## MGAL_10B092334B, Calponin-homology (CH) domain-containing protein in Mytilus galloprovincialis

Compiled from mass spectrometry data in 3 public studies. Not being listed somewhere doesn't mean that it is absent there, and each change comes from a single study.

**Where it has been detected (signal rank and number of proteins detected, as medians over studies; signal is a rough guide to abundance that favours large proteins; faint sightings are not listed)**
hemocytes; rank 1 of 1100 (1 study)
gill; rank 10 of 3600 (1 study)
oocytes; rank 860 of 2700 (1 study)